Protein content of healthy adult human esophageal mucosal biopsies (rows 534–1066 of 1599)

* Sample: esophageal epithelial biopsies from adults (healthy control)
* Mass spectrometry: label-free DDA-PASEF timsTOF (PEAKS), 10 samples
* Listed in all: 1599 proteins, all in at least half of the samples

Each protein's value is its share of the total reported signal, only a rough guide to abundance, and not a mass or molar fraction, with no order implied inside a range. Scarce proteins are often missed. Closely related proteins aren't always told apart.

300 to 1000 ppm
* ARHGDIA
* ATP5PB
* ATP5PD
* BLVRB
* CDC37
* COL6A6
* COL7A1
* CP
* CROCC
* DDX46
* DUSP4
* EIF4A3
* EIF5A
* ERAP1
* F2
* FH
* G6PD
* HNRNPL
* ILF2
* IQGAP2
* KNG1
* KRT6C
* KRT7
* LCN2
* MACF1
* MATR3
* MSN
* NCKAP1
* NDUFV2
* OGN
* PDLIM5
* PFKL
* POF1B
* PPA1
* RAB10
* RPL14
* RPL9
* RPS11
* S100A7
* SF3B1
* SLK
* SRSF1
* STIP1
* TMED10
* TMEM43
* TPD52L2
* TPM3
* TST
* TUBB2A
* XRCC5

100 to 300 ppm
* ABI1
* ABLIM1
* ACAA1
* ACADM
* ACAP2
* ACAT1
* ACBD3
* ACO1
* ACOT7
* ACOX3
* ACP3
* ACSL1
* ACTL6A
* ADCY10
* AGK
* AGL
* AGT
* AK3
* AKR7A2
* ALDH16A1
* ALDH4A1
* ALOX12
* ALYREF
* ANKRD12
* ANXA10
* ANXA6
* ANXA9
* AP1B1
* AP1G1
* AP2A1
* APC
* APEH
* APEX1
* API5
* APOA4
* APOH
* APRT
* ARCN1
* ARF4
* ARF5
* ARF6
* ARFIP1
* ARHGAP1
* ARHGEF1
* ASAH1
* ASPN
* ATP1B1
* ATP2A3
* ATP5F1C
* ATP5MK
* ATP5PF
* ATP5PO
* ATP6V1B2
* ATXN10
* BAG3
* BAX
* BCKDHB
* BICDL2
* BLVRA
* CA1
* CALU
* CAMK1D
* CAPN14
* CAPNS2
* CAT
* CBR3
* CCAR2
* CCT6A
* CD44
* CDC42BPB
* CEACAM5
* CENPF
* CFAP46
* CFB
* CHCHD2
* CHMP2A
* CHMP4A
* CKB
* CLINT1
* CLIP1
* CMAS
* CNDP2
* CNN2
* CNN3
* CNP
* COL1A2
* COLEC12
* COPG1
* COPS7A
* COX6B1
* COX7A2
* CSK
* CSRP1
* CTPS1
* CTSB
* CTSD
* CUL3
* CYFIP1
* DAPK1
* DBI
* DCN
* DCTN1
* DCTN2
* DDT
* DDX3X
* DECR1
* DGKA
* DHRS1
* DIAPH1
* DLD
* DNAH3
* DNAJC7
* DNM1L
* DNM2
* DPP3
* DPYD
* DPYSL3
* DUOX1
* DYNC1LI2
* DYNLL1
* ECHDC1
* ECHS1
* ECI1
* ECPAS
* EHD1
* EHD4
* EIF2S3
* EIF3D
* EIF3E
* EIF3I
* EIF3J
* EIF3K
* EIF3L
* EIF3M
* EIF5
* EIF5B
* EIF6
* EMC1
* EMC2
* EML2
* EML4
* EPB41L1
* ERP29
* ESRP1
* ESYT1
* ETF1
* ETFA
* ETFB
* ETHE1
* EWSR1
* F13A1
* FAM120A
* FAM162A
* FAM3C
* FARSA
* FAS
* FBLN1
* FBP1
* FDFT1
* FKBP3
* FLII
* FLOT1
* FLOT2
* FUS
* G3BP1
* GALE
* GALK1
* GAR1
* GART
* GCN1
* GDPD3
* GFUS
* GGH
* GIPC1
* GLO1
* GLOD4
* GLRX3
* GLTP
* GLUL
* GNAI2
* GNAI3
* GNB2
* GOLGB1
* GSPT1
* GSR
* GSTK1
* GSTO1
* H1-5
* HARS1
* HDGF
* HIBCH
* HK2
* HLA-B
* HLA-C
* HMGB1
* HMGB2
* HMOX2
* HNRNPAB
* HNRNPDL
* HNRNPH1
* HNRNPH2
* HNRNPH3
* HNRNPR
* HNRNPUL1
* HOOK1
* HP
* HP1BP3
* HPGD
* HSD17B10
* HSD17B12
* HSPA6
* HTATSF1
* IDH3A
* IGHG2
* IL36A
* ILF3
* IMPDH2
* IPO5
* IPO7
* ITGB1
* ITGB2
* ITIH1
* ITIH3
* ITPR3
* JCHAIN
* KARS1
* KHDRBS1
* KHSRP
* KIFAP3
* KLK13
* KRT24
* KRT34
* KRT72
* KRT77
* KRT79
* KRT84
* LAD1
* LAMC1
* LAMC2
* LASP1
* LGALS3
* LLGL2
* LMAN1
* LMAN2
* LRRFIP1
* LRRFIP2
* LZTS3
* MACROH2A1
* MAOA
* MAPK1
* MARCHF4
* MARS1
* MCM5
* MCM6
* MCM7
* MED15
* METAP1
* METAP2
* MMUT
* MNDA
* MT-CO2
* MUC1
* MUC21
* MUC5AC
* MUC5B
* MYH10
* MYLK
* MYO1C
* MYO1E
* MYO6
* MZB1
* NANS
* NAPRT
* NBEAL2
* NCCRP1
* NCOR1
* NDUFA13
* NDUFB8
* NECTIN4
* NHERF2
* NID2
* NIPSNAP3A
* NIT2
* NONO
* NOP58
* NSFL1C
* NUCB1
* NUDC
* NUP93
* OAT
* ORM1
* OTUB1
* OXCT1
* PABPC1
* PACSIN3
* PAIP1
* PARK7
* PC
* PCBP2
* PCNA
* PDAP1
* PDCD10
* PDCD4
* PDHB
* PDLIM1
* PDLIM2
* PDLIM7
* PDXK
* PGM5
* PGRMC2
* PICALM
* PIGR
* PITPNA
* PITRM1
* PLAA
* PLD3
* PLG
* PML
* PMVK
* POLE
* POR
* PPA2
* PPP1R13L
* PPP2R2A
* PPP5C
* PRDX2
* PRDX4
* PRG2
* PRKAR2A
* PRMT1
* PRXL2A
* PSMA4
* PSMA7
* PSMB3
* PSMB4
* PSMB5
* PSMC1
* PSMC2
* PSMC6
* PSMD3
* PSMD4
* PSMD5
* PSME2
* PSPC1
* PTGES3
* PTGFRN
* PTGR1
* PTPA
* PYGB
* RAB18
* RAB25
* RAB32
* RAB5A
* RAB6A
* RAD23B
* RAD50
* RALA
* RANBP1
* RANBP2
* RBM47
* RCN2
* RCOR1
* RHOA
* RIMKLB
* RNF213
* RO60
* RPA1
* RPL10
* RPL13A
* RPL18A
* RPL24
* RPL27
* RPL3
* RPL31
* RPL38
* RPL6
* RPN2
* RPS13
* RPS15A
* RPS17
* RPS18
* RPS20
* RPS23
* RPS24
* RPS9
* RTKN2
* RTN4
* RUVBL1
* S100A2
* SARG
* SBSN
* SCARB2
* SCFD1
* SDC1
* SDHA
* SDHB
* SEC11C
* SEC22B
* SEPTIN2
* SERPINA4
* SERPINB9
* SERPINC1
* SERPING1
* SF3A1
* SF3B2
* SF3B6
* SHMT1
* SHMT2
* SKP1
* SLC25A12
* SLC25A24
* SLC2A1
* SLC4A1
* SMARCC2
* SMC3
* SNAP29
* SNRPD3
* SNX2
* SORBS1
* SORD
* SPINT1
* SRP54
* SRP68
* SRP72
* SRP9
* SRSF7
* SSB
* SSBP1
* SSRP1
* STAT3
* STING1
* STK24
* STT3A
* SUB1
* SUN2
* SUPT16H
* SURF4
* SWAP70
* TECR
* THUMPD1
* TIGD7
* TJP2
* TMED7
* TMPRSS11E
* TMT1A
* TOM1L2
* TOMM40
* TPD52
* TPP2
* TPPP3
* TPT1
* TRA2A
* TRA2B
* TRAPPC10
* TUBA1C
* TUBB6
* UACA
* UBA2
* UBE2V1
* UCHL3
* UFL1
* UGGT1
* UGP2
* UNC45A
* UPF1
* UQCRB
* UQCRFS1
* USP5
* VARS1
* VDAC3
* VPS13D
* VPS4B
* VTA1
* WASF2
* WDR72
* WDR73
* WDR87
* WRNIP1
* XPO1
* XRN2
* YWHAG
* YWHAH
* ZGRF1